Isocitrate dehydrogenase [NAD] subunit gamma 1, mitochondrial (Idh3g) in Rattus norvegicus

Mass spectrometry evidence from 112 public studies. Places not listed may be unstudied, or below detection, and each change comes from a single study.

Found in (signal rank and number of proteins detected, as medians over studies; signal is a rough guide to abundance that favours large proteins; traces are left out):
• nucleus accumbens [rank 200 of 5900 (2 studies, 130 to 270)]
• left ventricle [rank 210 of 5400 (1 study)]
• atrial cardiomyocytes [rank 220 of 4400 (1 study)]
• right ventricle [rank 210 of 3200 (2 studies, 190 to 220)]
• kidney tubules [rank 310 of 5900 (1 study)]
• right atrium [rank 320 of 5700 (1 study)]
• left atrium [rank 320 of 5600 (1 study)]
• medial amygdala [rank 310 of 4500 (1 study)]
• brain [rank 250 of 2800 (7 studies, 160 to 450)]
• spinal dorsal horn [rank 190 of 1700 (1 study)]
• hippocampus [rank 300 of 4000 (11 studies, middle half 260 to 430)]
• heart ventricle [rank 220 of 2100 (1 study)]
• heart left ventricle [rank 280 of 3300 (5 studies, 190 to 750)]
• neocortex [rank 290 of 3300 (1 study)]
• skeletal muscle [rank 280 of 2600 (2 studies, 120 to 440)]
• muscle [rank 210 of 1400 (1 study)]
• heart [rank 250 of 2000 (12 studies, middle half 190 to 300)]
• medial prefrontal cortex [rank 390 of 4500 (1 study)]
• glomerulus [rank 470 of 6200 (1 study)]
• spinal cord [rank 450 of 5500 (4 studies, 430 to 510)]
• visual cortex [rank 280 of 1900 (1 study)]
• frontal cortex [rank 510 of 5800 (2 studies, 75 to 940)]
• cerebral cortex [rank 430 of 3900 (1 study)]
• retina [rank 180 of 690 (1 study)]
• cerebellar white matter [rank 510 of 4900 (1 study)]
• gastrocnemius muscle [rank 160 of 400 (1 study)]
• cerebellum molecular layer [rank 600 of 5100 (1 study)]
• plantaris muscle [rank 320 of 1100 (1 study)]
• thymus [rank 600 of 3800 (1 study)]
• kidney [rank 630 of 4000 (6 studies, 290 to 700)]
• tibialis anterior muscle [rank 270 of 640 (1 study)]
• INS-1E cells [rank 1100 of 10000 (1 study)]
• cardiomyocyte-neuron co-culture [rank 560 of 2500 (1 study)]
• cultured neuronal cells [rank 910 of 6300 (1 study)]
• cardiomyocytes [rank 690 of 3500 (4 studies, 250 to 760)]
• lateral septum [rank 760 of 3800 (1 study)]
• ependymal cells [rank 420 of 1100 (1 study)]
• PC12 cells [rank 800 of 3700 (2 studies, 770 to 830)]
• colon [rank 570 of 1800 (1 study)]
• lung [rank 980 of 5100 (3 studies, 700 to 1600)]
• neurointermediate lobe of pituitary [rank 1200 of 7400 (2 studies, 980 to 1500)]
• submandibular gland [rank 1000 of 4700 (1 study)]
• spleen [rank 800 of 2600 (1 study)]
• NR8383 macrophages [rank 620 of 1300 (1 study)]
• INS-1 cells [rank 1200 of 5000 (1 study)]
• cortical neurons [rank 1000 of 3300 (2 studies, 860 to 1100)]
• trigeminal ganglion [rank 1200 of 4800 (1 study)]
• oligodendrocyte precursor cells [rank 1100 of 3400 (1 study)]
• C6 cells [rank 670 of 1300 (1 study)]
• NR8383 cells [rank 1100 of 3700 (2 studies, 640 to 1600)]
• R28 cells [rank 1400 of 4200 (1 study)]
• astrocytes [rank 1300 of 3700 (1 study)]
• INS-1 832/13 cells [rank 1300 of 3200 (1 study)]
• Sertoli cells [rank 1500 of 4400 (1 study)]
• liver [rank 1400 of 3300 (11 studies, middle half 1200 to 1600)]
• bone marrow mesenchymal stromal cells [rank 2000 of 7300 (1 study)]
• testis [rank 1300 of 3000 (4 studies, 830 to 1700)]
• RCS cells [rank 1400 of 3400 (1 study)]
• cardiac fibroblasts [rank 1300 of 2800 (1 study)]
• primitive heart tube [rank 2300 of 7100 (1 study)]
• primary hepatocytes [rank 1300 of 2200 (1 study)]
• prostate [rank 1900 of 3900 (1 study)]
• ovary [rank 1600 of 2400 (1 study)]
• heart primordium [rank 3400 of 7200 (1 study)]
• spermatocytes [rank 2600 of 4300 (1 study)]
• spermatids [rank 2600 of 4200 (1 study)]

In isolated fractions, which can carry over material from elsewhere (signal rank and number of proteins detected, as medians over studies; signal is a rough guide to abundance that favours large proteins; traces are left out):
• hippocampus, synaptosomes [rank 160 of 2100 (1 study)]
• striatum, membranes [rank 190 of 2400 (1 study)]
• INS-1E cells, membranes [rank 370 of 9300 (1 study)]
• prefrontal cortex, synaptosomes [rank 210 of 1800 (1 study)]
• cultured neurons, membranes [rank 320 of 2300 (1 study)]
• cardiomyocytes, membranes and myofilaments [rank 270 of 1500 (1 study)]
• prefrontal cortex, cytosol [rank 260 of 1200 (2 studies)]
• frontal cortex, synaptosomes [rank 640 of 6700 (1 study)]
• heart, mitochondria [rank 220 of 790 (1 study)]
• hippocampus, synaptoneurosomes [rank 590 of 3800 (1 study)]
• right ventricle, mitochondria [rank 520 of 2500 (1 study)]
• brain, synaptic vesicles [rank 720 of 3200 (1 study)]
• L6 myoblasts, membranes [rank 1500 of 6200 (1 study)]
• INS-1E cells, nucleus [rank 2200 of 9300 (1 study)]

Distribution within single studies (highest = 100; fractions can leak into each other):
• left ventricle 100, right ventricle 82, right atrium 41, left atrium 40
• skeletal muscle 100, heart 100, brain 48, kidney 35, down to lung 5
• skeletal muscle 100, kidney 84, testis 21, lung 19
• brain 100, kidney 67, testis 22, liver 18
• fractions of INS-1E cells: membranes 100, whole 30, nucleus 11, cytoplasm 1

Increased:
• angiotumoroid (tumor cells plus microvascular fragments) vs microvascular fragment spheroid — angiotumoroids of primary rat breast tumor cells co-cultured with adipose-derived microvascular fragments in low-attachment culture vs spheroids of rat adipose-derived microvascular fragments grown in low-attachment culture — 1.6x (n=4)
• 7-day myotubes vs undifferentiated myoblasts — membrane-enriched fraction of rat L6 myoblast cell line differentiated into myotubes — 1.7x (n=3)

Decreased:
• Tbx18 transduction vs GFP transduction — neonatal rat ventricular myocytes in culture — 1.3x (n=5)

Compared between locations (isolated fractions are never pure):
• synaptic vesicle fraction vs synaptosome fraction — Rattus norvegicus brain — 24x lower (n=3)
• brain vs liver — Rattus norvegicus — 5.1x higher (n=3)
• cardiac fibroblasts vs cardiomyocytes — Rattus norvegicus — 3.8x lower (n=3)
• cytoplasm vs total lysate — Rattus norvegicus INS-1E cells — 37x lower (n=3)
• membrane fraction vs total lysate — Rattus norvegicus INS-1E cells — 2.7x higher (n=3)
• nucleus vs total lysate — Rattus norvegicus INS-1E cells — 2.6x lower (n=3)
• kidney vs lung — Rattus norvegicus — 8.3x higher (n=8, technical repeats)
• kidney vs liver — Rattus norvegicus — 3.3x higher (n=3)
• tubules vs glomeruli, after ex vivo perifusion — Rattus norvegicus — 2x higher (n=3)
• left atrium vs left ventricle — heart tissue of rats — 2.4x lower (n=3)
• liver vs brain — Rattus norvegicus — 7.2x lower (n=8, technical repeats)
• lung vs kidney — Rattus norvegicus — 4.7x lower (n=4)
• skeletal muscle vs liver, both fresh frozen — Rattus norvegicus — 21x higher (n=4)
• right atrium vs right ventricle — heart tissue of rats — 2x lower (n=3)
• testis vs liver, both fresh frozen — Rattus norvegicus — 1.9x higher (n=4)
• testis vs kidney — Rattus norvegicus — 3.8x lower (n=4)